**pafo-1 – RNA polymerase II-associated factor 1 homolog, Caenorhabditis elegans [P90783]**

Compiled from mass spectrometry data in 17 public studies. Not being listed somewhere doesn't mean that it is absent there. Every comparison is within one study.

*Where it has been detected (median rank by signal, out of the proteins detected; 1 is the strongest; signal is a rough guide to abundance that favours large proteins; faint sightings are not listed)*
embryo  rank 1200 of 1900 (1 study)
gonad  rank 1400 of 2500 (1 study)
young adult  rank 2100 of 5200 (2 studies, 1300 to 2800)
whole organism  rank 2400 of 5100 (3 studies, 1300 to 3100)
L4 larva  rank 2700 of 6000 (1 study)
whole animal  rank 2600 of 5000 (3 studies, 1900 to 3200)
whole body  rank 2900 of 5200 (5 studies, 2500 to 3600)

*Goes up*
day 6 vs day 0, wild type, in insoluble protein aggregates from Caenorhabditis elegans: 3.3-fold (n=3)

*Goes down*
added Sip1 vs no added chaperone, in insoluble fraction of lysate from non-synchronized hsp-17 deletion Caenorhabditis elegans heated at 37 °C: 1.6-fold (n=4)